**RCOR1 (REST corepressor 1) in Sus scrofa**

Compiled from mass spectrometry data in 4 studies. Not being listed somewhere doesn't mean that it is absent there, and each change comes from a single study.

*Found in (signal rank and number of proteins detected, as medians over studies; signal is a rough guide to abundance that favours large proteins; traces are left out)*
pancreatic ductal organoids; no. 2700 of 8300 (1 study)
anterior pituitary cells; no. 3300 of 6400 (1 study)
endometrium; no. 3000 of 5100 (1 study)
pancreas; no. 4000 of 6900 (1 study)